# Protein content of ascites fluid from mice with intraperitoneal ID8 ovarian tumours [1-464 of 1859]

ID8 is a mouse ovarian surface epithelial cancer cell line that, when injected into the peritoneal cavity of syngeneic mice, grows as disseminated tumours and produces malignant ascites. The fluid was collected from mice carrying the parental ID8 line, which lacks the follicle stimulating hormone receptor targeted by FSH-based engineered T cells in this study.

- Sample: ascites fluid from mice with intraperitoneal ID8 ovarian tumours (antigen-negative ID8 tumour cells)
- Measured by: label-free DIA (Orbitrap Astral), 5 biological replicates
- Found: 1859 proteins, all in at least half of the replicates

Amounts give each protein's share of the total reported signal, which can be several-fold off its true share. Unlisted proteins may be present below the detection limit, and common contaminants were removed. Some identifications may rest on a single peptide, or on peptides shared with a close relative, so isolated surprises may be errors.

| symbol | amount (%) | seen in |
| --- | --- | --- |
| Alb | 19 | 5/5 |
| Serpina1b | 8.8 | 5/5 |
| Tf | 8.6 | 5/5 |
| Apoa1 | 6.4 | 5/5 |
| Ces1c | 3.8 | 5/5 |
| Ahsg | 3.2 | 5/5 |
| Serpina3n | 2.8 | 5/5 |
| Pzp | 2.7 | 5/5 |
| Ttr | 2.4 | 5/5 |
| Hbb-b1 | 2.3 | 5/5 |
| Serpina3k | 2.1 | 5/5 |
| Apoa4 | 1.9 | 5/5 |
| Kng1 | 1.7 | 5/5 |
| Serpina1d | 1.4 | 5/5 |
| Serpina1a | 1.3 | 5/5 |
| Hba | 1.3 | 5/5 |
| C3 | 1.2 | 5/5 |
| Serpina1e | 1.2 | 5/5 |
| Cp | 1 | 5/5 |
| Hpx | 0.95 | 5/5 |
| Gc | 0.82 | 5/5 |
| Apoe | 0.72 | 5/5 |
| Mug1 | 0.65 | 5/5 |
| Ighg2b | 0.59 | 5/5 |
| Plg | 0.59 | 5/5 |
| Clu | 0.5 | 5/5 |
| Serpina1c | 0.5 | 5/5 |
| Fetub | 0.49 | 5/5 |
| P01864 | 0.49 | 5/5 |
| Igkc | 0.48 | 5/5 |
| Serpinf2 | 0.47 | 5/5 |
| Fn1 | 0.46 | 5/5 |
| Ighm | 0.46 | 5/5 |
| Apoh | 0.45 | 5/5 |
| Serpinc1 | 0.44 | 5/5 |
| Cfd | 0.42 | 5/5 |
| Gsn | 0.42 | 5/5 |
| Hrg | 0.41 | 5/5 |
| Itih2 | 0.39 | 5/5 |
| Fgg | 0.38 | 5/5 |
| Gpx3 | 0.35 | 5/5 |
| Rbp4 | 0.34 | 5/5 |
| Ighg1 | 0.33 | 5/5 |
| Itih4 | 0.31 | 5/5 |
| Vtn | 0.3 | 5/5 |
| Afm | 0.29 | 5/5 |
| Apoc1 | 0.28 | 5/5 |
| Cfb | 0.27 | 5/5 |
| Agt | 0.27 | 5/5 |
| F2 | 0.26 | 5/5 |
| Ambp | 0.26 | 5/5 |
| Pon1 | 0.25 | 5/5 |
| Abcb9 | 0.24 | 5/5 |
| Fga | 0.23 | 5/5 |
| Itih3 | 0.23 | 5/5 |
| Fgb | 0.23 | 5/5 |
| Inhca | 0.23 | 5/5 |
| Crp | 0.22 | 5/5 |
| Cfh | 0.21 | 5/5 |
| Apoa2 | 0.2 | 5/5 |
| Azgp1 | 0.2 | 5/5 |
| Apcs | 0.19 | 5/5 |
| H2-Q10 | 0.18 | 5/5 |
| Serpind1 | 0.17 | 5/5 |
| B2m | 0.17 | 5/5 |
| Serping1 | 0.17 | 5/5 |
| Serpina6 | 0.17 | 5/5 |
| Cpn2 | 0.15 | 5/5 |
| Itih1 | 0.15 | 5/5 |
| Orm1 | 0.15 | 5/5 |
| P03987 | 0.15 | 5/5 |
| Cfi | 0.15 | 5/5 |
| Serpina3m | 0.15 | 5/5 |
| Jchain | 0.14 | 5/5 |
| Adipoq | 0.14 | 5/5 |
| C5 | 0.13 | 5/5 |
| P01647 | 0.13 | 5/5 |
| Actb/Actg1 | 0.13 | 5/5 |
| Qsox1 | 0.12 | 5/5 |
| Apob | 0.12 | 5/5 |
| Ces1 | 0.12 | 5/5 |
| Gpld1 | 0.11 | 5/5 |
| P04945 | 0.11 | 5/5 |
| Pglyrp2 | 0.11 | 5/5 |
| Il1rap | 0.1 | 5/5 |
| C4bpa | 0.095 | 5/5 |
| Apod | 0.094 | 5/5 |
| P06330 | 0.094 | 5/5 |
| P01631 | 0.092 | 5/5 |
| Ecm1 | 0.092 | 5/5 |
| P01723 | 0.091 | 5/5 |
| Cpn1 | 0.089 | 5/5 |
| C1qb | 0.088 | 5/5 |
| Apoc4 | 0.087 | 5/5 |
| Apoc3 | 0.086 | 5/5 |
| Egfr | 0.085 | 5/5 |
| C4b | 0.083 | 5/5 |
| Klkb1 | 0.082 | 5/5 |
| Pltp | 0.082 | 5/5 |
| F12 | 0.081 | 5/5 |
| Apom | 0.074 | 5/5 |
| Tfrc | 0.074 | 5/5 |
| Lum | 0.071 | 5/5 |
| Ctsb | 0.069 | 5/5 |
| Igkv6-17 | 0.069 | 5/5 |
| P01638 | 0.069 | 5/5 |
| Serpina10 | 0.065 | 5/5 |
| Cpb2 | 0.063 | 5/5 |
| Serpina7 | 0.063 | 5/5 |
| C8a | 0.063 | 5/5 |
| C8g | 0.062 | 5/5 |
| P01878 | 0.062 | 5/5 |
| Psap | 0.059 | 5/5 |
| Mbl2 | 0.058 | 5/5 |
| Hgfac | 0.058 | 5/5 |
| Ctse | 0.058 | 5/5 |
| F10 | 0.058 | 5/5 |
| Lgals1 | 0.057 | 5/5 |
| C8b | 0.055 | 5/5 |
| Selenop | 0.054 | 5/5 |
| Ca2 | 0.053 | 5/5 |
| Igkv12-41 | 0.052 | 5/5 |
| Saa4 | 0.049 | 5/5 |
| Lcat | 0.045 | 5/5 |
| P01786 | 0.045 | 5/5 |
| Cd5l | 0.045 | 5/5 |
| Tln1 | 0.044 | 5/5 |
| C1qc | 0.044 | 5/5 |
| Serpina11 | 0.044 | 5/5 |
| Kdm5a | 0.043 | 5/5 |
| P01750 | 0.043 | 5/5 |
| Copg1 | 0.042 | 5/5 |
| Lyz2 | 0.042 | 5/5 |
| P01843 | 0.041 | 5/5 |
| C1qa | 0.04 | 5/5 |
| Serpinf1 | 0.039 | 5/5 |
| P01680 | 0.039 | 5/5 |
| Igfals | 0.039 | 5/5 |
| P01675 | 0.039 | 5/5 |
| Cfp | 0.038 | 5/5 |
| Cpq | 0.036 | 5/5 |
| P01646 | 0.035 | 5/5 |
| Lifr | 0.035 | 5/5 |
| P84750 | 0.034 | 5/5 |
| C1s1 | 0.034 | 5/5 |
| Mbl1 | 0.033 | 5/5 |
| Cst3 | 0.031 | 5/5 |
| Gucy2c | 0.031 | 5/5 |
| Rpia | 0.031 | 5/5 |
| Csf1r | 0.031 | 5/5 |
| Psmb2 | 0.03 | 5/5 |
| P01660 | 0.03 | 5/5 |
| P01810 | 0.03 | 5/5 |
| Tcn2 | 0.03 | 5/5 |
| Hp | 0.03 | 5/5 |
| Amy1 | 0.029 | 5/5 |
| C9 | 0.029 | 5/5 |
| Fcn1 | 0.028 | 5/5 |
| Pla2g7 | 0.027 | 5/5 |
| Herc4 | 0.026 | 4/5 |
| P01801 | 0.025 | 5/5 |
| P01671 | 0.023 | 5/5 |
| C2 | 0.022 | 5/5 |
| Igkv9-120 | 0.022 | 5/5 |
| Ywhaz | 0.022 | 5/5 |
| P01665 | 0.022 | 5/5 |
| P01630 | 0.022 | 5/5 |
| Proc | 0.021 | 5/5 |
| P01674 | 0.021 | 5/5 |
| Masp2 | 0.021 | 5/5 |
| Iglc2 | 0.02 | 5/5 |
| Ldha | 0.02 | 5/5 |
| P01636 | 0.019 | 5/5 |
| Spp2 | 0.019 | 5/5 |
| Aldoa | 0.019 | 5/5 |
| Acta1 | 0.019 | 5/5 |
| Prdx2 | 0.019 | 5/5 |
| Ctsd | 0.019 | 5/5 |
| Lbp | 0.018 | 5/5 |
| Sparc | 0.018 | 5/5 |
| Man1a1 | 0.018 | 5/5 |
| Igkv5-48 | 0.018 | 5/5 |
| Lyve1 | 0.018 | 5/5 |
| Gstm1 | 0.017 | 5/5 |
| Ftl1 | 0.017 | 5/5 |
| Pkm | 0.017 | 5/5 |
| P01643 | 0.017 | 5/5 |
| P03977 | 0.017 | 5/5 |
| Smc1b | 0.016 | 5/5 |
| Emilin2 | 0.016 | 5/5 |
| Proz | 0.016 | 5/5 |
| Col1a1 | 0.016 | 5/5 |
| P01809 | 0.016 | 5/5 |
| Ifnar2 | 0.015 | 5/5 |
| Mup2 | 0.015 | 5/5 |
| Sod3 | 0.015 | 5/5 |
| Cd44 | 0.014 | 5/5 |
| Cela1 | 0.014 | 5/5 |
| Col3a1 | 0.014 | 5/5 |
| Mst1 | 0.014 | 5/5 |
| Masp1 | 0.014 | 5/5 |
| Orm2 | 0.014 | 5/5 |
| Med11 | 0.014 | 5/5 |
| Abcc3 | 0.014 | 5/5 |
| Pgam1 | 0.014 | 5/5 |
| Obi1 | 0.013 | 5/5 |
| Fbln1 | 0.013 | 5/5 |
| P18525 | 0.013 | 5/5 |
| Cycs | 0.013 | 5/5 |
| Sparcl1 | 0.013 | 5/5 |
| Gapdh | 0.013 | 5/5 |
| P01819 | 0.013 | 5/5 |
| Habp2 | 0.013 | 5/5 |
| Ighv1-61 | 0.013 | 5/5 |
| Pi16 | 0.013 | 5/5 |
| Ighv1-84 | 0.013 | 5/5 |
| Thbs1 | 0.012 | 5/5 |
| Gp1ba | 0.012 | 5/5 |
| Pros1 | 0.012 | 5/5 |
| Ctss | 0.012 | 5/5 |
| Clec3b | 0.012 | 5/5 |
| F13b | 0.012 | 5/5 |
| Ptprm | 0.012 | 5/5 |
| Pkhd1l1 | 0.012 | 5/5 |
| P01654 | 0.012 | 5/5 |
| Fstl1 | 0.012 | 5/5 |
| Tgfbi | 0.012 | 5/5 |
| Myh9 | 0.011 | 5/5 |
| B4galt1 | 0.011 | 5/5 |
| P18528 | 0.011 | 5/5 |
| Ldhb | 0.011 | 5/5 |
| Hmcn1 | 0.011 | 5/5 |
| Btd | 0.011 | 5/5 |
| P18524 | 0.011 | 5/5 |
| Hsp90ab1 | 0.011 | 5/5 |
| Nme2 | 0.011 | 5/5 |
| Fbln2 | 0.011 | 5/5 |
| Igfbp6 | 0.01 | 5/5 |
| Ltf | 0.01 | 5/5 |
| Ca1 | 0.01 | 5/5 |
| Eef1a1 | 0.01 | 5/5 |
| Cdh5 | 0.01 | 5/5 |
| F9 | 0.01 | 5/5 |
| Mylk | 0.01 | 5/5 |
| Pcolce | 0.01 | 5/5 |
| Angptl3 | 0.01 | 5/5 |
| Cela2a | 0.0098 | 5/5 |
| Map3k8 | 0.0097 | 5/5 |
| Hspa5 | 0.0097 | 5/5 |
| Il18bp | 0.0096 | 5/5 |
| Spon2 | 0.0096 | 5/5 |
| Glycam1 | 0.0095 | 5/5 |
| P03976 | 0.0095 | 5/5 |
| Postn | 0.0095 | 5/5 |
| C1ra | 0.0094 | 5/5 |
| Thbs4 | 0.0094 | 5/5 |
| Ppia | 0.0093 | 5/5 |
| Vcam1 | 0.0093 | 5/5 |
| Gm2a | 0.0092 | 5/5 |
| Hspg2 | 0.0091 | 5/5 |
| Enpp2 | 0.009 | 5/5 |
| Msn | 0.0088 | 5/5 |
| Tuba4a | 0.0087 | 5/5 |
| Cd93 | 0.0086 | 5/5 |
| Tuba1a | 0.0086 | 5/5 |
| Psma1 | 0.0084 | 5/5 |
| Eno1 | 0.0083 | 5/5 |
| Pfn1 | 0.0081 | 5/5 |
| H4c1 | 0.008 | 5/5 |
| P01787 | 0.0079 | 5/5 |
| Prdx4 | 0.0078 | 5/5 |
| Prg4 | 0.0077 | 5/5 |
| Sod1 | 0.0077 | 5/5 |
| Man2b1 | 0.0077 | 5/5 |
| Ctsz | 0.0077 | 5/5 |
| Hnrnpdl | 0.0076 | 5/5 |
| F13a1 | 0.0076 | 5/5 |
| Col1a2 | 0.0075 | 5/5 |
| Sell | 0.0075 | 5/5 |
| Hspa8 | 0.0073 | 5/5 |
| Pgk1 | 0.0073 | 5/5 |
| Nherf1 | 0.0073 | 5/5 |
| Ctbs | 0.0071 | 5/5 |
| Bche | 0.0071 | 5/5 |
| P06329 | 0.0071 | 5/5 |
| Apoc2 | 0.007 | 5/5 |
| Prdx1 | 0.007 | 5/5 |
| Trappc13 | 0.0069 | 5/5 |
| Apof | 0.0069 | 5/5 |
| Ces2e | 0.0069 | 5/5 |
| Chil3 | 0.0067 | 5/5 |
| Gstm2 | 0.0066 | 5/5 |
| Nucb1 | 0.0066 | 5/5 |
| Serpina3c | 0.0065 | 5/5 |
| Mup3 | 0.0065 | 5/5 |
| Efemp1 | 0.0065 | 5/5 |
| Ace | 0.0065 | 5/5 |
| Ces1d | 0.0065 | 5/5 |
| Rap1b | 0.0065 | 5/5 |
| Clec11a | 0.0064 | 5/5 |
| Fth1 | 0.0064 | 5/5 |
| Tpi1 | 0.0061 | 5/5 |
| Dsg2 | 0.0061 | 5/5 |
| P01634 | 0.006 | 5/5 |
| Npff | 0.006 | 5/5 |
| Pcyox1 | 0.006 | 5/5 |
| Lcp1 | 0.006 | 5/5 |
| Arf5 | 0.006 | 5/5 |
| Me1 | 0.006 | 5/5 |
| H2bc7/H2bc14/H2bc3/… | 0.0059 | 5/5 |
| Tubb5 | 0.0058 | 5/5 |
| F5 | 0.0058 | 5/5 |
| Ighv3-6 | 0.0057 | 5/5 |
| Igfbp3 | 0.0056 | 5/5 |
| H2ac4/H2ac6/H2ac7/… | 0.0056 | 5/5 |
| Ctsl | 0.0055 | 5/5 |
| Vcl | 0.0055 | 5/5 |
| Ggh | 0.0055 | 5/5 |
| Gpi | 0.0054 | 5/5 |
| Mcam | 0.0054 | 5/5 |
| Arap1 | 0.0053 | 5/5 |
| Dgka | 0.0052 | 5/5 |
| Ext1 | 0.0052 | 5/5 |
| Cir1 | 0.0052 | 5/5 |
| Cpne9 | 0.0051 | 4/5 |
| Hsp90b1 | 0.0051 | 5/5 |
| Cd14 | 0.005 | 5/5 |
| Sytl3 | 0.005 | 5/5 |
| Mif | 0.005 | 5/5 |
| Calr | 0.005 | 5/5 |
| Icam1 | 0.005 | 5/5 |
| Rab15 | 0.005 | 5/5 |
| Blvrb | 0.005 | 5/5 |
| Amy2a5 | 0.0048 | 5/5 |
| Gda | 0.0048 | 5/5 |
| Lamp1 | 0.0048 | 5/5 |
| Igfbp4 | 0.0048 | 5/5 |
| Lamp2 | 0.0048 | 5/5 |
| Flt4 | 0.0048 | 5/5 |
| F11 | 0.0047 | 5/5 |
| Lcn2 | 0.0047 | 5/5 |
| Ppic | 0.0047 | 5/5 |
| Eef2 | 0.0047 | 5/5 |
| Copg2 | 0.0047 | 5/5 |
| Iglc3 | 0.0046 | 5/5 |
| Arhgdia | 0.0046 | 5/5 |
| Islr | 0.0045 | 5/5 |
| Plau | 0.0045 | 5/5 |
| Vim | 0.0045 | 5/5 |
| Ccl8 | 0.0045 | 5/5 |
| Prdx3 | 0.0045 | 5/5 |
| Napsa | 0.0045 | 5/5 |
| Pepd | 0.0044 | 5/5 |
| Psmb4 | 0.0044 | 5/5 |
| Capn2 | 0.0044 | 5/5 |
| Ighv1-62-3/Ighv1-72 | 0.0044 | 5/5 |
| Blmh | 0.0044 | 5/5 |
| Resf1 | 0.0044 | 5/5 |
| Col6a1 | 0.0043 | 5/5 |
| Ltbp4 | 0.0043 | 5/5 |
| Btnl10 | 0.0043 | 5/5 |
| Olfml2b | 0.0042 | 5/5 |
| S100a6 | 0.0042 | 5/5 |
| Dag1 | 0.0042 | 5/5 |
| Rnase4 | 0.0042 | 5/5 |
| Psma4 | 0.0042 | 5/5 |
| Mmp2 | 0.0042 | 5/5 |
| Rps23 | 0.0042 | 5/5 |
| Psma7 | 0.0042 | 5/5 |
| H2-D1 | 0.0041 | 5/5 |
| Minpp1 | 0.0041 | 5/5 |
| Mdh1 | 0.0041 | 5/5 |
| Psma6 | 0.004 | 5/5 |
| Igh-VJ558 | 0.004 | 5/5 |
| Dkk3 | 0.004 | 5/5 |
| Arf3/Arf1 | 0.004 | 5/5 |
| Alad | 0.0039 | 5/5 |
| Ubb/Ubc/Rps27a/… | 0.0038 | 5/5 |
| Gpx1 | 0.0038 | 5/5 |
| Taldo1 | 0.0038 | 5/5 |
| Flna | 0.0038 | 5/5 |
| H3-5/H3c1/H3c2/… | 0.0038 | 5/5 |
| Ctsa | 0.0037 | 5/5 |
| Xdh | 0.0037 | 5/5 |
| Fuca1 | 0.0037 | 5/5 |
| Pnp | 0.0037 | 5/5 |
| Dcps | 0.0036 | 5/5 |
| P4hb | 0.0036 | 5/5 |
| Rab1a | 0.0036 | 5/5 |
| Myl6 | 0.0035 | 5/5 |
| Lrrn4 | 0.0035 | 5/5 |
| Retn | 0.0035 | 5/5 |
| Khdrbs1 | 0.0034 | 5/5 |
| Spp1 | 0.0034 | 5/5 |
| H2-K1 | 0.0034 | 5/5 |
| Ube2o | 0.0034 | 5/5 |
| Icoslg | 0.0034 | 5/5 |
| Gsc2 | 0.0034 | 5/5 |
| Actn4 | 0.0034 | 5/5 |
| Arpc4 | 0.0034 | 5/5 |
| Tkt | 0.0033 | 5/5 |
| Arg1 | 0.0033 | 5/5 |
| Hsp90aa1 | 0.0033 | 5/5 |
| Cpe | 0.0033 | 5/5 |
| Pdap1 | 0.0033 | 5/5 |
| Adgre5 | 0.0033 | 5/5 |
| Vasn | 0.0033 | 5/5 |
| Mrc1 | 0.0033 | 5/5 |
| Ywhag | 0.0033 | 5/5 |
| Slc3a2 | 0.0033 | 5/5 |
| Loxl1 | 0.0032 | 5/5 |
| Oaf | 0.0032 | 5/5 |
| Lap3 | 0.0032 | 5/5 |
| Timp2 | 0.0031 | 5/5 |
| Ncam1 | 0.0031 | 5/5 |
| Efemp2 | 0.0031 | 5/5 |
| C1qtnf3 | 0.0031 | 5/5 |
| Pebp1 | 0.0031 | 5/5 |
| Psma3 | 0.0031 | 5/5 |
| H6pd | 0.0031 | 5/5 |
| Vegfa | 0.0031 | 5/5 |
| Gsr | 0.003 | 5/5 |
| Myo9b | 0.003 | 5/5 |
| Psmb1 | 0.003 | 5/5 |
| Rac1 | 0.003 | 5/5 |
| Scgb1a1 | 0.003 | 5/5 |
| Pgd | 0.003 | 5/5 |
| Umod | 0.003 | 5/5 |
| Msln | 0.003 | 5/5 |
| Timp1 | 0.003 | 5/5 |
| P04940 | 0.003 | 5/5 |
| Calm1/Calm2/Calm3 | 0.003 | 5/5 |
| Procr | 0.003 | 5/5 |
| Ran | 0.003 | 5/5 |
| Akr1a1 | 0.003 | 5/5 |
| Asz1 | 0.0029 | 5/5 |
| Cst12 | 0.0029 | 5/5 |
| Fbln5 | 0.0029 | 5/5 |
| Ctrb1 | 0.0029 | 5/5 |
| Saa1 | 0.0029 | 5/5 |
| Ext2 | 0.0029 | 5/5 |
| Ptgds | 0.0028 | 5/5 |
| Psma2 | 0.0028 | 5/5 |
| Svep1 | 0.0028 | 5/5 |
| Mgp | 0.0028 | 5/5 |
| Htra1 | 0.0028 | 5/5 |
| Ide | 0.0028 | 5/5 |
| Psmb6 | 0.0028 | 5/5 |
| S100a9 | 0.0028 | 5/5 |
| Ptma | 0.0028 | 5/5 |
| Actr2 | 0.0027 | 5/5 |
| Cfl1 | 0.0027 | 5/5 |
| Psmb5 | 0.0027 | 5/5 |
| Selenbp1 | 0.0027 | 5/5 |
| P01747 | 0.0027 | 5/5 |
| Ganab | 0.0027 | 5/5 |
| Ptprg | 0.0026 | 5/5 |
| Col4a2 | 0.0026 | 5/5 |
| Riok3 | 0.0026 | 5/5 |
| Grn | 0.0026 | 5/5 |
| Plxdc2 | 0.0026 | 5/5 |
| Ly86 | 0.0026 | 5/5 |
| Man2a1 | 0.0026 | 5/5 |
| Ezr | 0.0026 | 5/5 |

Ascites is largely a plasma exudate, so the most abundant proteins are liver-made circulating proteins: albumin, transferrin, several alpha-1-antitrypsin paralogues, apolipoproteins, complement C3 and transthyretin. Haemoglobin chains are also prominent, reflecting red cells or haemolysis in the fluid. Intracellular proteins such as proteasome subunits and lysosomal enzymes appear only at trace levels, likely from shed or dying tumour and immune cells.